**Small molecules in plasma of male Snell normal littermate mice (negative-mode LC-MS)**

This is plasma from fasted (4 h) young adult male mice that are phenotypically normal littermates of Snell dwarf mice. Snell dwarfs have a Pit1 mutation that prevents development of pituitary cells making growth hormone, prolactin and thyroid-stimulating hormone. Negative-mode reversed-phase LC-MS was used, which suits anionic metabolites such as fatty acids and organic acids.

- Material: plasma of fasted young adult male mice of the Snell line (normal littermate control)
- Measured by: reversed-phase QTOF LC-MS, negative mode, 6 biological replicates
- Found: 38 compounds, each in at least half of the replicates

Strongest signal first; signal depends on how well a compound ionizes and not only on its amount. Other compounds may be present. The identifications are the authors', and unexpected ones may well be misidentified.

Docosahexaenoic acid; Linoleic acid; Palmitic acid; Palmitoleic acid; Stearic acid; Phenylalanine; Uric acid; Succinic acid; Uridine; alpha-Linolenic acid; Hyodeoxycholic acid; Leucine; Pantothenic acid; 3-Hydroxy-3-methylglutaric acid; LPE 18:0; N-Acetylphenylalanine; Thymidine; Oxalic acid; 4-Pyridoxic acid; Heptadecanoic acid; Cholic acid; Benzoic acid; Glutaric acid; Taurine; Histidine; Adipic acid; Glutamine; Glutathione disulfide.
Sebacic acid; Behenic acid; Lysine; dUMP: detected in 5 of 6; Kynurenic acid; Hexacosanoic acid; Xanthurenic acid: detected in 5 of 6; S-Adenosylhomocysteine; Aspartic acid: detected in 4 of 6; Tricosanoic acid.

Free fatty acids lead, with docosahexaenoic, linoleic and palmitic acid near the top. Phenylalanine, uric acid and succinic acid are the most intense non-lipid features.